Proteins in mature leaves of Gamay grapevines (Vitis vinifera) infected with Grapevine red blotch virus (rows 1–333 of 3000)

Mature leaves were collected from field-grown Gamay grapevines infected with Grapevine red blotch virus, a DNA virus of the family Geminiviridae that causes red blotch disease. Leaves from each plant were pooled and analysed by label-free shotgun proteomics. These vines also carried Grapevine rupestris stem pitting-associated virus, which is common and usually symptomless.

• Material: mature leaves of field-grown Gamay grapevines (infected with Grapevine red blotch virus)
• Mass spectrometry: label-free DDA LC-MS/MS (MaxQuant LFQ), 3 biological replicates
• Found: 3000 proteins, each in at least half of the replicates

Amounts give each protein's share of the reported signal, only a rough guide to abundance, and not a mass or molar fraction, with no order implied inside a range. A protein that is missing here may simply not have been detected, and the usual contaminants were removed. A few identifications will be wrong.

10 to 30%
rbcL (Ribulose bisphosphate carboxylase large chain).

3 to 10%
VIT_06s0004g05180 (Ribulose bisphosphate carboxylase/oxygenase activase, chloroplastic); VIT_14s0068g00680 (Glyceraldehyde-3-phosphate dehydrogenase).

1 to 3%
atpA (ATP synthase subunit alpha, chloroplastic); atpB (ATP synthase subunit beta, chloroplastic); psbB (Photosystem II CP47 reaction center protein); psbP1 (23 kDa subunit of oxygen evolving system of photosystem II); VITISV_027630 (33 kDa subunit of oxygen evolving system of photosystem II); VIT_03s0038g00670 (Fructose-bisphosphate aldolase); VIT_14s0066g01210 (Carbonic anhydrase); VIT_16s0022g01440 (transketolase); VIT_17s0000g03310 (Stromal 70 kDa heat shock-related protein, chloroplastic); VIT_17s0000g03690 (Ribulose bisphosphate carboxylase small chain); VIT_18s0122g00960 (Glyceraldehyde-3-phosphate dehydrogenase); VIT_19s0085g00380 (Phosphoglycerate kinase).

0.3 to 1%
atp1 (ATP synthase subunit alpha); Gox ((S)-2-hydroxy-acid oxidase); GS1-1 (Glutamine synthetase cytosolic isozyme 1); petA (Cytochrome f); psbA (Photosystem II protein D1); psbC (Photosystem II CP43 reaction center protein); psbD (Photosystem II D2 protein); SODCP (Superoxide dismutase [Cu-Zn], chloroplastic); VITISV_010727 (Chlorophyll a-b binding protein, chloroplastic); VITISV_012048 (Plastid lipid-associated protein/fibrillin conserved domain-containing protein); VITISV_023565 (Chlorophyll a-b binding protein, chloroplastic); VITISV_032016 (Glycine cleavage system P protein); VITISV_038357 (Glycine cleavage system H protein).
VIT_00s0211g00120 (Serine hydroxymethyltransferase); VIT_00s0225g00130 (Aminotransferase class I/classII large domain-containing protein); VIT_01s0010g00680 (Histidine kinase/HSP90-like ATPase domain-containing protein); VIT_01s0127g00740 (NADPH-dependent alkenal/one oxidoreductase, chloroplastic); VIT_02s0109g00080 (Phosphoribulokinase); VIT_03s0038g01780 (Triosephosphate isomerase, chloroplastic); VIT_03s0088g01190 (Malate dehydrogenase); VIT_04s0023g03010 (Fructose-bisphosphate aldolase); VIT_04s0023g03510 (Ferredoxin--NADP reductase); VIT_05s0020g00380 (Dihydrolipoyl dehydrogenase); VIT_05s0020g02480 (Glutamine synthetase); VIT_06s0004g00240 (RuBisCO large subunit-binding protein subunit beta, chloroplastic); VIT_06s0009g03740 (alanine--glyoxylate transaminase).
VIT_06s0061g00270 (RuBisCO large subunit-binding protein subunit alpha, chloroplastic); VIT_07s0104g00510 (Chloroplast stem-loop binding protein of 41 kDa a, chloroplastic); VIT_08s0007g00840 (Ribulose bisphosphate carboxylase/oxygenase activase, chloroplastic); VIT_08s0007g01570 (fructose-bisphosphatase); VIT_08s0007g02490 (thioredoxin-dependent peroxiredoxin); VIT_08s0007g05260 (glutamate synthase (ferredoxin)); VIT_10s0116g01540 (Aminomethyltransferase); VIT_10s0116g01740 (F-ATPase gamma subunit); VIT_12s0028g00320 (Chlorophyll a-b binding protein, chloroplastic); VIT_12s0028g01600 (AAA+ ATPase domain-containing protein); VIT_12s0057g00630 (Chlorophyll a-b binding protein, chloroplastic); VIT_13s0019g03350 (Sedoheptulose-1,7-bisphosphatase, chloroplastic); VIT_14s0060g00820 (Chloroplast stem-loop binding protein of 41 kDa b, chloroplastic).
VIT_17s0000g00340 (ATP-dependent Clp protease ATP-binding subunit ClpA-like CD4B, chloroplastic); VIT_17s0000g02900 (ATP synthase subunit beta); VIT_17s0000g09370 (Elongation factor Tu); VIT_17s0000g10430 (Glyceraldehyde-3-phosphate dehydrogenase); VIT_18s0001g00760 (Plastocyanin); VIT_18s0001g11710 (33 kDa subunit of oxygen evolving system of photosystem II); VIT_19s0085g00370 (Phosphoglycerate kinase).

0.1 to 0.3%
A5JPK7 (Monodehydroascorbate reductase); act1 (Uncharacterized protein); atpE (ATP synthase epsilon chain, chloroplastic); cpn21 (Chloroplast chaperonin 21); EFTS (Elongation factor Ts, mitochondrial); GASR (Abscisic stress-ripening protein 2); PR10.2 (Pathogenesis-related protein 10); Prx (Peroxiredoxin); psaA (Photosystem I P700 chlorophyll a apoprotein A1); psaB (Photosystem I P700 chlorophyll a apoprotein A2); VITISV_005886 ((S)-2-hydroxy-acid oxidase); VITISV_029979 (Cytosol aminopeptidase domain-containing protein); VITISV_030009 (Thioredoxin M-type, chloroplastic); VITISV_033255 (Cysteine synthase); VITISV_041015 (PUM-HD domain-containing protein); VITISV_041523 (Triosephosphate isomerase, cytosolic); VITISV_042594 (ATP synthase subunit b', chloroplastic); VIT_00s0323g00080 (Elongation factor G, chloroplastic); VIT_00s0904g00010 (16 kDa subunit of oxygen evolving system of photosystem II); VIT_01s0011g02150 (Photosystem II stability/assembly factor); VIT_02s0012g01250 (Mitochondrial carnitine/acylcarnitine carrier-like protein); VIT_02s0025g03280 (Puromycin-sensitive aminopeptidase); VIT_03s0038g02510 (glycerate dehydrogenase); VIT_03s0038g04670 (NmrA-like domain-containing protein); VIT_03s0063g00680 (Peptidase M16C associated domain-containing protein); VIT_03s0097g00530 (Heat shock 70 kDa protein, mitochondrial).
VIT_04s0008g06040 (Aspartate aminotransferase); VIT_04s0023g00410 (Photosystem I reaction center subunit XI, chloroplastic); VIT_04s0044g00710 (UTP--glucose-1-phosphate uridylyltransferase); VIT_05s0020g02310 (pyruvate, phosphate dikinase); VIT_05s0020g02880 (Glucose-1-phosphate adenylyltransferase); VIT_05s0020g03180 (Photosystem I reaction center subunit II, chloroplastic); VIT_05s0051g00340 (Chaperonin CPN60-2, mitochondrial); VIT_05s0077g00450 (Small ribosomal subunit protein bS1c); VIT_05s0094g00780 (Cysteine synthase); VIT_06s0004g03550 (L-ascorbate peroxidase); VIT_06s0004g05230 (NAD(P)-binding domain-containing protein); VIT_06s0080g00980 (Secoisolariciresinol dehydrogenase); VIT_07s0005g02410 (Peptidyl-prolyl cis-trans isomerase); VIT_07s0005g03360 (Malate dehydrogenase); VIT_07s0005g04920 (Photosystem I reaction center subunit IV B, chloroplastic); VIT_07s0104g00610 (Glutamine synthetase); VIT_07s0129g00170 (Mitochondrial outer membrane protein porin 2); VIT_08s0007g00530 (Uncharacterized protein, chloroplastic); VIT_08s0007g03960 (phosphopyruvate hydratase); VIT_08s0007g03970 (Type II peroxiredoxin E); VIT_09s0002g00130 (Plasma membrane ATPase); VIT_10s0003g01000 (Malate dehydrogenase); VIT_10s0003g02890 (Chlorophyll a-b binding protein, chloroplastic); VIT_11s0016g00560 (Peroxiredoxin Q); VIT_11s0037g00070 (NADP-dependent glyceraldehyde-3-phosphate dehydrogenase); VIT_12s0055g01110 (Chlorophyll a-b binding protein, chloroplastic).
VIT_13s0019g01430 (Heat shock cognate 70 kDa protein); VIT_13s0019g05250 (Malate dehydrogenase [NADP], chloroplastic); VIT_13s0064g01050 (ADP/ATP translocase); VIT_14s0030g01900 (ribose-5-phosphate isomerase); VIT_14s0066g00140 (RRM domain-containing protein); VIT_14s0128g00050 (TPM domain-containing protein); VIT_15s0021g01330 (Nucleoside diphosphate kinase); VIT_15s0024g00040 (Chlorophyll a-b binding protein, chloroplastic); VIT_15s0046g01090 (Rhodanese-like domain-containing protein 4, chloroplastic); VIT_17s0000g03620 (20 kDa chaperonin, chloroplastic); VIT_17s0000g04490 (Rhodanese domain-containing protein); VIT_17s0000g06450 (ribulose-phosphate 3-epimerase); VIT_17s0000g08070 (Aldehyde dehydrogenase ALDH2B4_V2); VIT_18s0001g00190 (AAA+ ATPase domain-containing protein); VIT_18s0001g00820 (Thioredoxin domain-containing protein); VIT_18s0001g02510 (Protein disulfide-isomerase); VIT_18s0001g02740 (Photosystem II 22 kDa protein, chloroplastic); VIT_18s0001g06370 (Thylakoid lumenal 29 kDa protein, chloroplastic); VIT_18s0072g00970 (PDZ domain-containing protein); VIT_18s0122g01320 (Catalase); VIT_18s0164g00030 (ATP synthase delta chain, chloroplastic); VIT_19s0014g03850 (Cytochrome b6-f complex iron-sulfur subunit); VIT_19s0015g01090 (Uncharacterized protein); VIT_19s0015g01720 (Fructose-bisphosphate aldolase); VIT_19s0015g01760 (Photosystem I reaction center subunit V, chloroplastic); VIT_19s0027g00200 (Photosystem II 10 kDa polypeptide, chloroplastic).
VIT_19s0027g00760 (Tr-type G domain-containing protein).

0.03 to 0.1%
2KGR (Glyoxylate/hydroxypyruvate/pyruvate reductase 2KGR); 40N03_150 (Pyruvate kinase); atpF (ATP synthase subunit b, chloroplastic); GOR (Glutathione reductase (NADPH)); GST2 (Glutathione S-transferase); K9K3M9 (Phosphotransferase); METK5 (S-adenosylmethionine synthase 5); msrA (Uncharacterized protein); P93622 (Polyphenol oxidase); petB (Cytochrome b6); psbE (Cytochrome b559 subunit alpha); psbH (Photosystem II reaction center protein H); PsbP2 (PsbP-like protein 1, chloroplastic); SOD (Superoxide dismutase); THI1-1 (Thiamine thiazole synthase 1, chloroplastic).
THI1-2 (Thiamine thiazole synthase 2, chloroplastic); VDE1 (Uncharacterized protein); VITISV_002805 (Plastid lipid-associated protein/fibrillin conserved domain-containing protein); VITISV_005654 (4-hydroxy-3-methylbut-2-en-1-yl diphosphate synthase (ferredoxin), chloroplastic); VITISV_013813 (MPBQ/MBSQ family SAM-binding methyltransferase profile domain-containing protein); VITISV_028791 (Alkyl transferase); VITISV_030014 (3-oxoacyl-[acyl-carrier-protein] synthase); VITISV_030793 (PsbP C-terminal domain-containing protein); VITISV_038267 (protein disulfide-isomerase); VITISV_039382 (Photosystem I reaction center subunit III); VITISV_039575 (galactinol--sucrose galactosyltransferase); VITISV_041925 (Dienelactone hydrolase domain-containing protein); VITISV_044129 (Aldehyde dehydrogenase); VIT_00s0194g00030 (Histidine kinase/HSP90-like ATPase domain-containing protein); VIT_00s0211g00060 (oligopeptidase A).
VIT_00s0227g00110 (Glyoxylate/succinic semialdehyde reductase 1); VIT_00s0391g00020 (Haloacid dehalogenase-like hydrolase domain-containing protein); VIT_00s0878g00020 (galactinol--sucrose galactosyltransferase); VIT_00s1674g00010 (phosphoglycolate phosphatase); VIT_01s0010g01130 (6-phosphogluconate dehydrogenase, decarboxylating); VIT_01s0011g01960 (Proteasome subunit alpha type); VIT_01s0011g04500 (FAD-binding FR-type domain-containing protein); VIT_01s0011g05370 (phosphoglucomutase (alpha-D-glucose-1,6-bisphosphate-dependent)); VIT_01s0026g01650 (Mitochondrial outer membrane protein porin of 36 kDa); VIT_01s0127g00060 (alpha-glucan, water dikinase); VIT_01s0146g00310 (Pyruvate dehydrogenase E1 component subunit beta); VIT_02s0012g01120 (Glycine cleavage system H protein); VIT_02s0012g01900 (NAD(P)-binding domain-containing protein); VIT_02s0012g02050 (Plastid lipid-associated protein/fibrillin conserved domain-containing protein); VIT_02s0025g01500 (Nucleoside diphosphate kinase).
VIT_02s0025g02140 (Luminal-binding protein 5); VIT_02s0025g02150 (Glutamine-dependent NAD(+) synthetase); VIT_02s0025g03270 (Uncharacterized protein); VIT_02s0025g04710 (PGR5-like protein 1A, chloroplastic); VIT_02s0154g00040 (Thylakoid lumenal protein TL20.3, chloroplastic); VIT_03s0038g02320 (L-ascorbate peroxidase); VIT_03s0038g02760 (Vacuolar proton pump subunit B); VIT_03s0038g03440 (Probable alanine--tRNA ligase, chloroplastic); VIT_03s0063g02020 (NAD(P)-binding domain-containing protein); VIT_03s0063g02030 (4-hydroxy-3-methylbut-2-enyl diphosphate reductase); VIT_03s0063g02610 (RRM domain-containing protein); VIT_03s0088g01290 (inorganic diphosphatase); VIT_03s0180g00070 (Cyclase-like protein 2); VIT_04s0008g02460 (Plasma membrane ATPase); VIT_04s0008g06780 (Glutathione peroxidase).
VIT_04s0023g00740 (Thioredoxin domain-containing protein); VIT_04s0023g01650 (Succinate dehydrogenase [ubiquinone] flavoprotein subunit, mitochondrial); VIT_04s0044g00020 (Catalase); VIT_05s0020g02240 (At4g15545-like C-terminal domain-containing protein); VIT_05s0020g02540 (Dienelactone hydrolase domain-containing protein); VIT_05s0020g02850 (Type II peroxiredoxin F); VIT_05s0020g03170 (Lipoxygenase); VIT_05s0029g00330 (Adenosylhomocysteinase); VIT_05s0049g01130 (NADP-dependent oxidoreductase domain-containing protein); VIT_05s0077g00950 (ATP citrate synthase); VIT_05s0094g00820 (Rhodanese domain-containing protein); VIT_06s0004g00470 (Mitochondrial dicarboxylate/tricarboxylate transporter DTC); VIT_06s0004g01160 (Formate--tetrahydrofolate ligase); VIT_06s0004g01310 (Enoyl-[acyl-carrier-protein] reductase [NADH], chloroplastic); VIT_06s0004g01510 (Lipoxygenase).
VIT_06s0004g03240 (Elongation factor 1-alpha); VIT_06s0004g04300 (Histone H2B); VIT_06s0004g06020 (Alpha-1,4 glucan phosphorylase); VIT_06s0004g06640 (pyridoxal 5'-phosphate synthase (glutamine hydrolyzing)); VIT_06s0004g07730 (Protein TIC110, chloroplastic); VIT_06s0004g08460 (CBS domain-containing protein); VIT_06s0009g01670 (FHA domain-containing protein); VIT_06s0009g02410 (Elongation factor 1-beta 1); VIT_07s0005g01530 (ATP-dependent Clp protease proteolytic subunit); VIT_07s0005g03790 (Succinate--CoA ligase); VIT_07s0005g04400 (Photosystem II reaction center Psb28 protein); VIT_07s0031g00920 (Uncharacterized protein); VIT_07s0104g00600 (Elongation factor Tu); VIT_07s0151g00090 (Enoyl reductase (ER) domain-containing protein); VIT_07s0151g01110 (Ribosome-recycling factor, chloroplastic).
VIT_08s0007g03390 (Cell division protein FtsZ-like 2-1, chloroplastic); VIT_08s0007g03830 (Fructose-bisphosphate aldolase); VIT_08s0007g06230 (Outer envelope pore protein 16-3, chloroplastic/mitochondrial); VIT_08s0007g06480 (Plastid lipid-associated protein/fibrillin conserved domain-containing protein); VIT_08s0007g07400 (Glutamate dehydrogenase); VIT_08s0007g07470 (Uncharacterized protein); VIT_08s0007g08760 (Thioredoxin reductase); VIT_08s0032g00050 (AMP-dependent synthetase/ligase domain-containing protein); VIT_08s0040g01480 (Cell division cycle protein 48-like); VIT_08s0040g01760 (31 kDa ribonucleoprotein, chloroplastic); VIT_08s0040g03200 (Large ribosomal subunit protein uL4 C-terminal domain-containing protein); VIT_08s0056g00810 (GrpE protein homolog); VIT_08s0056g01570 (5-methyltetrahydropteroyltriglutamate--homocysteine S-methyltransferase); VIT_08s0058g00570 (Macrophage migration inhibitory factor-like); VIT_09s0002g02340 (Glyoxylate/succinic semialdehyde reductase 2, chloroplastic).
VIT_09s0002g03930 (RuBisCO large subunit-binding protein subunit beta, chloroplastic); VIT_09s0002g04320 (Photosystem I reaction center subunit VI); VIT_09s0002g08260 (CobW C-terminal domain-containing protein); VIT_09s0018g01610 (Nuclear protein); VIT_09s0018g01780 (ACT domain-containing protein ACR); VIT_09s0054g00890 (V-type proton ATPase catalytic subunit A); VIT_10s0003g01640 (NAD(P)-binding domain-containing protein); VIT_10s0071g01160 (Ferredoxin-thioredoxin reductase, variable chain); VIT_10s0116g01210 (Aspartic proteinase A1); VIT_11s0016g01920 (RNA helicase); VIT_11s0016g02870 (Complex III subunit II); VIT_11s0016g03210 (NADP-dependent malic enzyme); VIT_11s0016g03440 (lactoylglutathione lyase); VIT_11s0016g05570 (Maintenance of Photosystem II under High light 2 C-terminal domain-containing protein); VIT_11s0052g01030 (Mitochondrial outer membrane protein porin 6).
VIT_12s0028g01100 (NADP-dependent oxidoreductase domain-containing protein); VIT_12s0028g01250 (ATP-dependent Clp protease proteolytic subunit); VIT_12s0028g02340 (Ketol-acid reductoisomerase); VIT_12s0034g01860 (Uncharacterized protein); VIT_12s0035g00270 (Ferredoxin); VIT_12s0057g01480 (Glucose-1-phosphate adenylyltransferase); VIT_13s0019g00510 (2-oxoglutarate dehydrogenase, mitochondrial); VIT_13s0019g02050 (Ribulose bisphosphate carboxylase/oxygenase activase, chloroplastic); VIT_13s0019g04140 (Chlorophyll a-b binding protein, chloroplastic); VIT_13s0064g00160 (Protein RETICULATA-related 4, chloroplastic); VIT_13s0064g00170 (Ribosomal protein); VIT_13s0064g01080 (Thylakoid lumenal 19 kDa protein, chloroplastic); VIT_13s0064g01430 (Small ribosomal subunit protein cS22); VIT_14s0006g00630 (GST N-terminal domain-containing protein); VIT_14s0006g02020 (NADH dehydrogenase [ubiquinone] iron-sulfur protein 1, mitochondrial).
VIT_14s0030g02180 (NAD-dependent epimerase/dehydratase domain-containing protein); VIT_14s0060g00060 (RNA helicase); VIT_14s0060g00690 (ADP-ribosylation factor 2); VIT_14s0060g00850 (PsbP C-terminal domain-containing protein); VIT_14s0060g01030 (Thioredoxin domain-containing protein); VIT_14s0060g01280 (H+-pyrophosphatase); VIT_14s0066g00220 (Elongation factor Tu); VIT_14s0066g00960 (Glutaredoxin); VIT_14s0066g01110 (50S ribosomal protein L12, chloroplastic); VIT_14s0066g01320 (Formate dehydrogenase, mitochondrial); VIT_14s0066g01410 (peptidylprolyl isomerase); VIT_14s0066g01780 (Uncharacterized protein); VIT_14s0108g00010 (Mitochondrial outer membrane protein porin of 34 kDa); VIT_14s0108g01500 (Clp R domain-containing protein); VIT_14s0108g01650 (mitochondrial processing peptidase).
VIT_15s0046g02330 (Ribosomal RNA small subunit methyltransferase G); VIT_15s0046g03570 (Short-chain dehydrogenase/reductase); VIT_16s0022g02320 (phosphoglucomutase (alpha-D-glucose-1,6-bisphosphate-dependent)); VIT_16s0039g02540 (PDZ domain-containing protein); VIT_16s0050g00750 (Short-chain dehydrogenase TIC 32, chloroplastic); VIT_16s0098g01540 (Thylakoid lumenal 17.4 kDa protein, chloroplastic); VIT_17s0000g00160 (glycine--tRNA ligase); VIT_17s0000g00900 (glutamate-1-semialdehyde 2,1-aminomutase); VIT_17s0000g01540 (Translation elongation factor EF1B beta/delta subunit guanine nucleotide exchange domain-containing protein); VIT_17s0000g05650 (DUF1118 domain-containing protein); VIT_17s0000g05680 (Band 7 domain-containing protein); VIT_17s0000g06270 (malate dehydrogenase); VIT_17s0000g06350 (Chlorophyll a-b binding protein, chloroplastic); VIT_17s0000g09910 (CBBY-like protein); VIT_18s0001g00690 (glutathione transferase).
VIT_18s0001g02470 (L-ascorbate peroxidase); VIT_18s0001g06720 (Rieske domain-containing protein); VIT_18s0001g12730 (Gamma carbonic anhydrase 1, mitochondrial); VIT_18s0001g14400 (Peptidyl-prolyl cis-trans isomerase); VIT_18s0001g14450 (Ferredoxin--NADP reductase); VIT_18s0001g14500 (Endoplasmin homolog); VIT_18s0072g00160 (Peroxidase); VIT_18s0072g00770 (Fructose-1,6-bisphosphatase, cytosolic); VIT_19s0014g02890 (Thioredoxin domain-containing protein); VIT_19s0014g03660 (Chlorophyll a-b binding protein, chloroplastic); VIT_19s0085g00880 (Succinate-semialdehyde dehydrogenase); VIT_19s0090g00460 (aconitate hydratase); VIT_19s0090g01210 (peptidylprolyl isomerase); VIT_19s0090g01490 (glycerophosphodiester phosphodiesterase).

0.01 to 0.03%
40N03_140 (Putative 2-3 biphosphoglycerate independant phosphoglycerate mutase); VITISV_009130 (Nodulin-related protein 1); VITISV_027093 (Uncharacterized protein); VITISV_039682 (PsbP C-terminal domain-containing protein); VIT_01s0010g03620 (Chlorophyll a-b binding protein, chloroplastic); VIT_01s0011g05860 (aspartate-semialdehyde dehydrogenase); VIT_08s0007g04340 (Peptidylprolyl isomerase); VIT_11s0065g00360 (Biotin carboxylase); VIT_11s0118g00440 (CYTH domain-containing protein); VIT_12s0034g01210 (Plastid lipid-associated protein/fibrillin conserved domain-containing protein); VIT_15s0021g00920 (ATP synthase subunit delta', mitochondrial); VIT_16s0039g01680 (phosphoenolpyruvate carboxykinase (ATP)); VIT_17s0000g07300 (ATP synthase subunit gamma); VIT_18s0001g08250 (Tubulin alpha chain).

The top of the list is dominated by photosynthesis and carbon fixation: RuBisCO and its activase, chloroplast ATP synthase, photosystem II proteins and Calvin cycle enzymes. Viral proteins are present only at very low levels in leaf tissue and do not feature among the abundant proteins.